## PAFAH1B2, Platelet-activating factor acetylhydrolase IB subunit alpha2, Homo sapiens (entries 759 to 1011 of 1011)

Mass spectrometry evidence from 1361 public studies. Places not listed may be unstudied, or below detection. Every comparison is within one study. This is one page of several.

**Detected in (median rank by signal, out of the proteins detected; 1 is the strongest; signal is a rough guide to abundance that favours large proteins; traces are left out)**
KBM-7 cells: rank 3100 of 7500 (1 study)
A549-hACE2 cells: rank 3000 of 6700 (1 study)
synovial membrane: rank 3100 of 7000 (1 study)
naive pluripotent stem cells: rank 2400 of 4300 (1 study)
pancreatic neuroendocrine neoplasm: rank 3100 of 7000 (1 study)
A549-hACE2 cells (Homo sapiens with Severe acute respiratory syndrome coronavirus 2): rank 3000 of 6700 (1 study)
urothelial cells (Homo sapiens with BK polyomavirus): rank 3200 of 7500 (1 study)
urothelial cells: rank 3200 of 7500 (1 study)
spleen: rank 2200 of 3200 (1 study)
A549 cells (Homo sapiens with Simian adenovirus Y25 with Severe acute respiratory syndrome coronavirus 2): rank 3000 of 6400 (1 study)
activated CD4+ T cells: rank 2300 of 3400 (1 study)
NCI-H1568 cells: rank 3300 of 7200 (1 study)
Huh7 cells (Homo sapiens with Severe acute respiratory syndrome coronavirus 2): rank 3000 of 5900 (2 studies, 2500 to 3500)
SCC13 cells: rank 2700 of 4400 (1 study)
NCI-H929 cells: rank 3900 of 8500 (1 study)
T-ALL cells: rank 3600 of 7500 (1 study)
HFFF-TERT fibroblasts (Homo sapiens with Human betaherpesvirus 5): rank 3600 of 7000 (2 studies, 2100 to 5000)
RH36 cells: rank 2800 of 4300 (1 study)
KM12L4a cells: rank 3200 of 5600 (1 study)
renal proximal tubular epithelial cells (Homo sapiens with BK polyomavirus): rank 3800 of 7500 (1 study)
NALM-6 cells: rank 3900 of 8100 (1 study)
Panc 10.05 cells: rank 3200 of 5500 (1 study)
Huh7 cells (Homo sapiens with SARS coronavirus): rank 3500 of 6500 (1 study)
JJN-3 cells: rank 4000 of 8400 (1 study)
fibroblasts (Homo sapiens with human cytomegalovirus): rank 3600 of 6600 (1 study)
iPSC-derived retinal pigment epithelium: rank 3800 of 7600 (1 study)
CD4+ CAR-T cells: rank 3200 of 5100 (1 study)
1BR3-hTERT cells: rank 3800 of 7400 (1 study)
Hep3B2.1-7 cells: rank 3600 of 6600 (1 study)
cervical squamous cell carcinoma cells: rank 3600 of 6300 (1 study)
Huh7 cells (Homo sapiens with MERS coronavirus): rank 3800 of 6900 (1 study)
MOLT-4 cells: rank 3400 of 5600 (2 studies, 3400 to 3500)
renal proximal tubular epithelial cells: rank 4100 of 7500 (1 study)
mammary xenograft tumor (Homo sapiens with Mus musculus): rank 4200 of 8100 (1 study)
KM12SM cells: rank 3900 of 6700 (1 study)
KMS-34 cells: rank 3200 of 4700 (1 study)
WM239A cells: rank 4100 of 7200 (1 study)
SU.86.86 cells: rank 4300 of 7900 (1 study)
tumor: rank 4000 of 6200 (1 study)
valve interstitial cells: rank 4400 of 7600 (1 study)
thoracic aorta: rank 4200 of 6800 (1 study)
D283 Med cells: rank 5000 of 9600 (1 study)
retinal pigment epithelium: rank 4400 of 7100 (1 study)
RC-K8 cells: rank 4600 of 7800 (1 study)
SNU-423 cells: rank 4300 of 6600 (1 study)
LM2 cells: rank 4700 of 7400 (1 study)
GSC456 glioblastoma stem cells: rank 4600 of 7000 (1 study)
embryoid bodies: rank 4700 of 7200 (1 study)
iPSC-derived astrocytes (Homo sapiens with JC polyomavirus): rank 5200 of 7600 (1 study)
KYSE-270 cells: rank 5600 of 8300 (1 study)

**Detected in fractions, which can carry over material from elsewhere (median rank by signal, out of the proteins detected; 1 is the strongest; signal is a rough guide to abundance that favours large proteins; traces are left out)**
iPSC-derived motor neurons, synaptosomes: rank 140 of 3300 (1 study)
HEK293F cells, cytoplasm: rank 300 of 5700 (1 study)
seminal plasma, extracellular vesicles: rank 220 of 2200 (1 study)
Caco-2 cells, culture medium: rank 220 of 2000 (1 study)
brain white matter, myelin: rank 360 of 4600 (1 study)
MDA-MB-231 cells, cytosol: rank 380 of 4200 (1 study)
iPSC-derived astrocytes, extracellular vesicles: rank 380 of 3600 (1 study)
HEK293 cells, cytosol: rank 400 of 3500 (1 study)
fetal cortex cerebroids, cellular CHAPS-soluble fraction: rank 370 of 2700 (1 study)
foreskin fibroblasts, cytoplasm: rank 540 of 5900 (1 study)
angular gyrus, sarkosyl-insoluble fraction: rank 460 of 4000 (1 study)
blood, depleted of abundant proteins: rank 240 of 1100 (1 study)
iPSC-derived astrocytes, extracellular vesicles (Homo sapiens with JC polyomavirus): rank 440 of 3600 (1 study)
N/TERT keratinocytes, culture medium: rank 210 of 740 (1 study)
NGP cells, plasma membrane: rank 600 of 5500 (1 study)
pancreatic ductal adenocarcinoma cells, secretome: rank 450 of 3100 (1 study)
naive pluripotent stem cells, chromatin: rank 620 of 5600 (1 study)
virions (Human betaherpesvirus 5 with Homo sapiens): rank 430 of 2800 (1 study)
MIA PaCa-2 cells, soluble fraction: rank 370 of 2000 (1 study)
HCT116 cells, cytoplasm: rank 490 of 3000 (2 studies, 260 to 720)
neuroblastoma xenograft, plasma membrane: rank 600 of 4300 (1 study)
THP-1 cells, culture medium: rank 410 of 2000 (1 study)
IMR-90 cells, soluble fraction: rank 780 of 7100 (1 study)
HCT116 cells, culture medium: rank 470 of 2400 (2 studies, 390 to 540)
PANC-1 cells, culture medium: rank 520 of 2800 (1 study)
white matter, extracellular vesicles: rank 580 of 3500 (1 study)
C-33 A cells, cytoplasm: rank 480 of 2300 (1 study)
apoptotic bodies, extracellular vesicles: rank 480 of 2200 (1 study)
MDA-MB-231 cells, extracellular vesicles: rank 460 of 2000 (1 study)
SK-N-BE(2)-C cells, plasma membrane: rank 740 of 4900 (1 study)
HEK293F cells, sucrose cushion pellet: rank 480 of 2000 (1 study)
HT-29 cells, culture medium: rank 500 of 2200 (1 study)
MDS-L cells, nucleus: rank 530 of 2400 (1 study)
SU-DHL-5 cells, chromatin: rank 620 of 3400 (1 study)
SW480 cells, culture medium: rank 660 of 3700 (2 studies, 620 to 690)
MDA-MB-231 cells, sheddome supernatant: rank 500 of 2100 (1 study)
glioblastoma cells, culture medium: rank 540 of 2400 (1 study)
HEK293F cells, cytosol: rank 620 of 2900 (1 study)
LS1034 cells, culture medium: rank 900 of 5700 (1 study)
NB-EBC1 cells, plasma membrane: rank 840 of 5000 (1 study)
lung, soluble fraction: rank 580 of 2300 (1 study)
myotubes, culture medium: rank 630 of 2500 (1 study)
HPDE cells, culture medium: rank 570 of 2000 (1 study)
colorectal cancer organoids, culture medium: rank 800 of 3700 (1 study)
BxPC-3 cells, culture medium: rank 670 of 2600 (1 study)
urine, extracellular vesicles: rank 630 of 2300 (2 studies, 430 to 830)
LoVo cells, culture medium: rank 610 of 2100 (1 study)
NLF cells, plasma membrane: rank 880 of 4300 (1 study)
SiHa cells, cytoplasm: rank 630 of 2200 (1 study)
BEAS-2B cells, cytoplasm: rank 840 of 3800 (1 study)
dental pulp stem cells, culture medium: rank 660 of 2300 (1 study)
MDA-MB-231 cells, membranes: rank 940 of 4300 (1 study)
NBL-S cells, plasma membrane: rank 1000 of 4800 (1 study)
retina, RIPA buffer extract: rank 1000 of 4600 (1 study)
fetal cortex cerebroids, soluble ECM fraction: rank 800 of 2800 (1 study)
MIA PaCa-2 cells, culture medium: rank 780 of 2600 (1 study)
HEK293 cells, soluble fraction: rank 1000 of 4300 (1 study)
HCT116 cells, membranes: rank 940 of 3800 (1 study)
iPSC-derived cardiac fibroblast matrix, decellularized extracellular matrix: rank 1200 of 5700 (1 study)
iPSC-derived cortical neurons, insoluble fraction: rank 940 of 3200 (1 study)
LNCaP cells, extracellular vesicles: rank 1000 of 3800 (1 study)
amniotic fluid, extracellular vesicles: rank 1100 of 4100 (2 studies, 1000 to 1200)
IMR-90 cells, insoluble fraction: rank 1500 of 7300 (1 study)
retina, lysis buffer extract: rank 1300 of 4400 (1 study)
BLaER1 cells, chromatin: rank 1400 of 4800 (1 study)

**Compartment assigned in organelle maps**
cytosol: U2OS cells, Flp-In 293 cells, HEK293 cells, SGBS adipocytes, SGBS preadipocytes, iNeurons, HaCaT cells, iPSC-CMs, A549 cells

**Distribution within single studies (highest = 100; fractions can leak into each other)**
cortical neurons 100, neural progenitor cells 50, induced pluripotent stem cells 25
liver sinusoidal endothelial cells 100, hepatic stellate cells 83, hepatocytes 19
ME-1 cells 100, HEL92.1.7 cells 75, KG-1a cells 61, MM1 cells 54, down to U-937 cells 22
TT cells 100, COR-L24 cells 72, SU.86.86 cells 29, KYSE-270 cells 14
SNU-182 cells 100, PLC/PRF/5 cells 79, HepG2 cells 76, HLE cells 72, down to PH5CH hepatocytes 39
BLM cells 100, NCI-H1975 cells 92, SK-MEL-147 cells 82, NCI-H2030 cells 79, down to A431 cells 40
pancreatic cancer cell lines culture medium 100, lung cancer cell lines culture medium 89, colorectal cancer cell lines culture medium 72, cancer-associated fibroblasts culture medium 53
PANC-1 cells 100, HPAC cells 88, SW1990 cells 67, AsPC-1 cells 49, down to Panc 10.05 cells 40
SNU-182 cells 100, PLC/PRF/5 cells 79, HepG2 cells 76, HLE cells 72, down to PH5CH cells 39
NCI-H1437 cells culture medium 100, NCI-H23 cells culture medium 58, NCI-H1975 cells culture medium 48
PANC-1 cells 100, PANC-1 and stellate cell co-culture 85, pancreatic stellate cells 36
KURAMOCHI cells 100, A2780 cells 82, OVSAHO cells 72, SK-OV-3 cells 59, down to NIH:OVCAR-3 cells 35
fractions of neural stem cells: cytosol 100, whole 85, nucleus 33
MDA-MB-231 cells 100, MCF10A cells 87, BT-549 cells 46
fractions of MDA-MB-231 cells: blebbisomes 100, motile vesicles 91, large extracellular vesicles 48, small extracellular vesicles 33

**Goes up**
PeS-9 (4 µM, 48 h) vs DMSO vehicle, in human 22Rv1 prostate cancer cells: 2.3x (n=3)
SARS-CoV-2 infection vs mock, in primary human brain astrocytes cultured from healthy cortical tissue: 1.4x (n=3)
24 h after induction vs uninduced, both DMSO vehicle, in chromatin fraction of human BLaER1 cells: 2.1x (n=3)
SARS-CoV-2 infection (24 h) vs mock, in human Calu-3 cells: 1.9x (n=3)
neurons vs neural progenitor cells, in cortical neurons differentiated from human induced pluripotent stem cells vs neural progenitor cells differentiated from human induced pluripotent stem cells: 1.9x (n=6)
14 days of differentiation (PBS) vs undifferentiated, in human neural stem cells differentiated in culture for 14 days vs human neural stem cells in culture: 1.7x (n=3)
UVA irradiation (7 days) vs unirradiated, in primary normal human epidermal keratinocytes (NHEK) expanded in culture: 1.7x (n=3)
CSC-enriched spheroids in serum-free 3D culture vs adherent parental cells in serum-containing medium, in human HCT116 colorectal cancer cells: 1.5x (n=3)
HNF4A DNA-binding domain deletion vs wild type, at day 16, in immature hepatocytes (day 16 of differentiation) derived from human embryonic stem cells: 1.8x (n=4)
25 µM mitragynine (24 h) vs DMSO vehicle, in human HT-29 colorectal adenocarcinoma cells: 1.6x (n=5)
SARS-CoV infection (48 h) vs mock, in human Huh7 hepatoma cells: 1.3x (n=3)
replicative senescent vs proliferative, in NP-40-insoluble fraction of human IMR90 lung fibroblasts: 1.6x (n=4)
replicative senescent vs proliferative, both ATP-supplemented, in NP-40-insoluble fraction of human IMR90 lung fibroblasts: 1.7x (n=4)
day 12 vs day 0 of neuronal differentiation, in H9 human embryonic stem cells differentiating into induced neurons by NGN2 induction: 1.3x (n=2)
9 days of differentiation vs undifferentiated iPSCs, in human iPSC-derived NGN2-induced glial-free excitatory neurons (igNeurons) differentiated from iPSCs: 2.5x (n=3)
day 40 neurons vs undifferentiated iPSCs, in human iPSC-derived NGN2-induced glial-free excitatory neurons (igNeurons) differentiated from iPSCs: 2.8x (n=3)
day 7 of neuronal induction vs undifferentiated iPSCs, in human iPSC-derived cells carrying doxycycline-inducible NGN2, cultured feeder-free: 1.8x (n=3)
day 10 of neuronal differentiation vs undifferentiated iPSCs, in human KOLF2.1J iPSCs differentiated into neurons in culture: 2x (n=5)
day 14 of neuronal differentiation vs undifferentiated iPSCs, in human KOLF2.1J iPSCs differentiated into neurons in culture: 3x (n=5)
day 21 of neuronal differentiation vs undifferentiated iPSCs, in human KOLF2.1J iPSCs differentiated into neurons in culture: 2.1x (n=5)
day 28 of neuronal differentiation vs undifferentiated iPSCs, in human KOLF2.1J iPSCs differentiated into neurons in culture: 1.6x (n=5)
chromophobe renal cell carcinoma tumour vs adjacent healthy kidney tissue, in adjacent non-tumour kidney tissue from patients with chromophobe renal cell carcinoma: 1.9x (n=10)
day 34 vs day 22 of differentiation, in kidney organoids differentiated from human induced pluripotent stem cells: 1.7x (n=3)
day 15 of differentiation vs day 0, wild type, in human LUHMES cells differentiated towards neurons in culture: 1.6x (n=3)
palbociclib (7 days) vs DMSO, serum-free medium for the last 24 h, in human MDA-MB-231 breast cancer cells: 1.3x (n=3)
palbociclib (7 days) vs DMSO, in serum-free culture medium of human MDA-MB-231 breast cancer cells: 1.4x (n=3)
formalin-fixed paraffin-embedded vs fresh frozen preservation, in WHO grade I meningioma tumour tissue from patients: 1.8x (n=8)
neural progenitor cells vs pluripotent stem cells, in neural progenitor cells differentiated from human induced pluripotent stem cells vs human induced pluripotent stem cells: 2.1x (n=6)
day 21 neural stem cells vs day 0 iPSCs, in 3D neural stem cell spheroids derived from human SBAD2 iPSCs by neural induction vs human SBAD2 induced pluripotent stem cells: 1.8x (n=5)
10 µM TBBPS vs DMSO (8 days), in in vitro differentiated human SGBS adipocytes: 1.7x (n=4)
synovial sarcoma vs undifferentiated pleomorphic sarcoma, in formalin-fixed paraffin-embedded soft tissue sarcoma tumours from patients: 1.8x (n=8)
semantic dementia vs non-demented controls, in laser-microdissected grey matter of temporal cortex from human post-mortem brain: 1.6x (n=22)
H2O2 (60 min) vs untreated, in chromatin fraction of human U2OS cells: 2.1x (n=4)
reconditioning with whole blood vs decellularized, in tissue-engineered human veins: 2.5x (n=15)

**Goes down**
22Rv1 prostate cancer cells vs benign RWPE-1 cells, both in MEM, in human 22Rv1 prostate cancer cells vs human RWPE-1 benign prostate epithelial cells: 2.1x (n=3)
dBET6-resistant vs parental, in human A1847 ovarian cancer cells: 3.9x (n=4)
thalidomide-degrader-resistant vs parental, in human A1847 ovarian cancer cells: 2.3x (n=4)
myelomeningocele vs healthy fetuses, in amniotic fluid supernatant from human fetal pregnancies: 3.2x (n=18)
EBV infection (4 days) vs uninfected, in primary B cells isolated from human peripheral blood and cultured: 2x (n=3)
EBV infection (7 days) vs uninfected, in primary B cells isolated from human peripheral blood and cultured: 2.2x (n=3)
EBV infection (14 days) vs uninfected, in primary B cells isolated from human peripheral blood and cultured: 2.1x (n=3)
EBV infection (28 days) vs uninfected, in primary B cells isolated from human peripheral blood and cultured: 2.5x (n=3)
adipogenic differentiation (14 days) vs undifferentiated, in human bone marrow-derived mesenchymal stromal cells expanded in culture: 2x (n=5)
BT-549 triple-negative breast cancer cells vs non-tumorigenic MCF-10A cells, in human BT-549 breast cancer cells vs human MCF-10A breast epithelial cells: 1.9x (n=9)
FBL knockdown vs scrambled control, 96 h, in cultured human cells: 1.4x (n=3)
rosiglitazone vs solvent control, in adipocytes differentiated in culture from stromal vascular fraction cells of human subcutaneous adipose tissue: 2.2x (n=7)
toxic epidermal necrolysis vs healthy skin, in pan-cytokeratin-positive keratinocytes laser-microdissected from FFPE skin biopsies of people: 1.6x (n=5)
5 µM FRB44 vs untreated, in patient-derived GNS166 glioma stem cells cultured as adherent neural stem cell cultures: 1.8x (n=4)
IFNγ vs untreated, in human HAP1 wild-type cells: 1.6x (n=3)
cPDS vs untreated, in human HEK293T cells: 1.5x (n=5)
MG132 (from 2 h after infection) vs no MG132, in vaccinia virus infection at 12 h, in human HFFF-TERT fibroblasts: 1.3x (n=3)
miR-940 overexpression vs control pre-miR transfection, in human HT-1080 fibrosarcoma cells: 1.6x (n=4)
MERS-CoV infection (24 h) vs mock, in human Huh7 hepatoma cells: 1.4x (n=3)
day 7 of differentiation vs day 0 iPSCs, in human Ff-I01 iPSCs differentiated into hepatocyte-like cells in 2D culture: 1.6x (n=3)
day 9 of differentiation vs day 0 iPSCs, in human Ff-I01 iPSCs differentiated into hepatocyte-like cells in 2D culture: 1.9x (n=3)
day 11 of differentiation vs day 0 iPSCs, in human Ff-I01 iPSCs differentiated into hepatocyte-like cells in 2D culture: 2x (n=3)
day 13 of differentiation vs day 0 iPSCs, in human Ff-I01 iPSCs differentiated into hepatocyte-like cells in 2D culture: 2.5x (n=3)
day 17 of differentiation vs day 0 iPSCs, in human Ff-I01 iPSCs differentiated into hepatocyte-like cells in 2D culture: 4.3x (n=2)
apical-out suspension culture vs Matrigel culture, both in differentiation medium for 6 days, in human jejunal enteroids derived from adult stem cells: 2.9x (n=4)
fixed for 24 h (0.3) vs fresh, in single human MDA cells: 1.7x (n=19)
fixed for 24 h (1) vs fresh, in single human MDA cells: 1.7x (n=19)
USP18 knockdown vs control siRNA, both in differentiation medium, in immortalized human skeletal muscle cells (7304.1 line) in differentiation medium: 1.5x (n=3)
2 days after wounding vs 1 day after wounding, in full-thickness skin biopsies from leg wounds of healthy older adults: 1.7x (n=14)
7 days after wounding vs 1 day after wounding, in full-thickness skin biopsies from leg wounds of healthy older adults: 1.4x (n=14)
500 nM decitabine vs untreated, in human SKOV3-IP1 ovarian cancer cells: 1.6x (n=3)
leiomyosarcoma vs undifferentiated pleomorphic sarcoma, in formalin-fixed paraffin-embedded soft tissue sarcoma tumours from patients: 1.7x (n=10)
Sertoli cell only syndrome vs obstructive azoospermia with normal spermatogenesis, in formalin-fixed paraffin-embedded testis biopsies from men with azoospermia: 2x (n=9)

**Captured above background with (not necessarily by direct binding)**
APEX2-ULK1 vs APEX2 alone, both with FIP200 siRNA, in APEX2 proximity-labelling streptavidin pull-downs from human HEK293 Flp-In T-REx cells: 3.1x (n=3)
hydroxylamine-treated (S-palmitoylated protein enrichment) vs no hydroxylamine control, in acyl-biotin exchange streptavidin pull-downs from human HEK293 cells: quantified only in hydroxylamine (n=4)
split TurboID tau repeat domain proximity labeling vs mock transfection, in streptavidin pull-downs of biotinylated proteins from human HEK293T cells: quantified only in split TurboID TauRD (n=6)
3D spheroids (tumor-initiating cell enriched) vs 2D culture, in human L3.6pl pancreatic cancer cells: 1.5x (n=2)
IFNAR1-TurboID vs Lyn11-GFP-TurboID, both with IFN-α2 for 60 min, in streptavidin pull-downs of biotinylated proteins from human MRC-5/hTERT lung fibroblasts expressing TurboID fusions: quantified only in IFNAR1 60 min (n=3)

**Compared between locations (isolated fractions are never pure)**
anion exchange late peak vs protein extract, in guanidine-HCl extracts of thoracic aortic aneurysm tissue from patients: quantified only in Protein extract (n=4)
heparin cation exchange peak vs protein extract, in guanidine-HCl extracts of thoracic aortic aneurysm tissue from patients: 3.4x lower (n=4)
nucleus vs cytosol, resting cells, in Homo sapiens CD4+ T cells: 3.9x lower (n=3)
membrane/organelle fraction vs cytosol, resting cells, in Homo sapiens CD4+ T cells: 3.6x lower (n=3)
isolated cerebral vessels vs bulk cortical tissue, in cortical brain tissue of healthy adult humans: 10x lower (n=4)
nucleus vs cytoplasm in mock-infected cells, in Homo sapiens cultured cells: 8.1x lower (n=4)
nuclear vs cytoplasmic fraction, mock-infected, in Homo sapiens foreskin fibroblasts: 14x lower (n=3)
tumor cell regions vs cancer-associated fibroblast regions, in Homo sapiens: 2x lower (n=3)
HBMEC/ciB vs hCMEC/D3 plasma membrane, in Homo sapiens plasma membrane: 1.8x higher (n=3)
nuclear fraction vs cytoplasmic fraction, in Homo sapiens HEK293F cells: 16x lower (n=4)
hepatic stellate cells vs hepatocytes, in Homo sapiens: 4.6x higher (n=3)
HepG2 cells vs PH5CH hepatocytes, in Homo sapiens: 1.9x higher (n=3)
HLE cells vs PH5CH hepatocytes, in Homo sapiens: 1.8x higher (n=3)
HT-29 cells vs iPSCs, in Homo sapiens: 1.6x higher (n=3)
neurites vs somata, wild-type ZNF804A, in Homo sapiens iPSC-derived cortical neurons: 1.8x higher (n=5)
KURAMOCHI vs NIHOVCAR3 cells, in Homo sapiens: 2.8x higher (n=6)
KURAMOCHI vs CAOV3 cells, in Homo sapiens: 2.3x higher (n=6)
liver sinusoidal endothelial cells vs hepatocytes, in Homo sapiens: 5.3x higher (n=3)
low-density vs normal-density neutrophils, both from G-CSF-treated donors, in Homo sapiens: 2.1x lower (n=6)
MoVes vs small EVs, in extracellular vesicles from human MDA-MB-231 breast cancer cells: 2.6x higher (n=3)
nucleus vs whole cell input, in human neural stem cells: 2.5x lower (n=4)
nucleus vs cytosol, in human neural stem cells: 3.1x lower (n=4)
hSYN1::dTomato+ neurons vs SOX2::EGFP+ progenitors at day 60, in Homo sapiens: 1.3x higher (n=3)
RKO cells vs iPSCs, in Homo sapiens: 1.4x higher (n=3)
SCC-25 cells vs HSC-6 cells, in Homo sapiens: 1.7x higher (n=3)
small extracellular vesicles vs cell lysate, in human SW480 colorectal cancer cells: 1.5x higher (n=3)
large extracellular vesicles vs cell lysate, in human SW480 colorectal cancer cells: 1.6x higher (n=3)
small membrane-bound remnants vs cell lysate, in human SW480 colorectal cancer cells: 1.8x higher (n=3)
small membrane-bound remnants vs cell lysate, in human SW620 colorectal cancer cells: 1.5x higher (n=3)
extracellular vesicles vs whole cell lysate, in Homo sapiens trophectoderm stem cells: 1.7x higher (n=6)
purified myelin vs white matter homogenate, in Homo sapiens white matter: 5.5x lower (n=2)

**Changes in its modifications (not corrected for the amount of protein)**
K155 acetylation (P68402): HDAC3 knockout with catalytically inactive HDAC3 vs wild type, in human HAP1 cells: 1.4x lower (n=3)
S2 phosphorylation (P68402): CT45 siRNA vs control siRNA, carboplatin, in human 59M ovarian cancer cells: 1.6x higher (n=4)
S2 phosphorylation (P68402): SARS-CoV-2 infection (24 h) vs mock, in human A549-ACE2 cells: 3.4x higher (n=3)
S2 phosphorylation (P68402): RICTOR shRNA vs scrambled shRNA, both not irradiated, in human ACHN kidney cancer cells with RICTOR shRNA vs human ACHN kidney cancer cells with scrambled shRNA: 17x lower (n=4)
S2 phosphorylation (P68402): ionizing irradiation vs not irradiated, scrambled shRNA, in human ACHN kidney cancer cells with scrambled shRNA: 7.3x higher (n=4)
S2 phosphorylation (P68402): monkeypox virus infection (12 h) vs mock, in human foreskin fibroblast HFF-1 cells: 2.7x higher (n=5)
S2 phosphorylation (P68402): monkeypox virus infection (24 h) vs mock, in human foreskin fibroblast HFF-1 cells: 15x higher (n=5)
S2 phosphorylation (P68402): MRTX1257 (24 h) vs DMSO, in human MIA PaCa-2 pancreatic cancer cells: 1.3x higher (n=4)
S2 phosphorylation (P68402): cisplatin for 24 h vs untreated, V5 control cells, in human OVCAR5 ovarian cancer cells: 2.9x higher (n=4)
S2 phosphorylation (P68402): cisplatin for 24 h vs untreated, V5-CT45 cells, in human OVCAR5 ovarian cancer cells: 3.5x higher (n=4)
S2 phosphorylation (P68402): vvDD-IL2 vaccinia virus infection vs mock, in human PANC-1 pancreatic carcinoma cells: 1.4x higher (n=4)
S2 phosphorylation (P68402): 10 µM L41 (72 h) vs untreated, in human U251 glioblastoma cells: 1.7x higher (n=4)
S2 phosphorylation (P68402): ionizing irradiation vs untreated, urea lysis, in human U2OS osteosarcoma cells: 8.4x higher (n=3)
S2 phosphorylation (P68402): ionizing irradiation vs untreated, RNA-Bee lysis, in human U2OS osteosarcoma cells: 7.2x higher (n=3)
S2 phosphorylation (P68402): TNF plus Smac mimetic plus IDN-6556 vs TNF plus Smac mimetic (3 h), in human U937 cells (control clones): 2.6x lower (n=7)
S64 phosphorylation (P68402): DYRK1A(WT)-SFB overexpression vs parental, in human RPE-1 retinal pigment epithelial cells: 2x higher (n=4)
S64 phosphorylation (P68402): kinase-dead DYRK1A(K188R)-SFB vs wild-type DYRK1A-SFB overexpression, in human RPE-1 retinal pigment epithelial cells: 1.7x lower (n=4)
T220 phosphorylation (P68402): Salmonella infection (30 min) vs uninfected, in human HCT116 cells: 2.5x higher (n=3)
T220 phosphorylation (P68402): Salmonella infection (2 h) vs uninfected, in human HCT116 cells: 4.5x higher (n=3)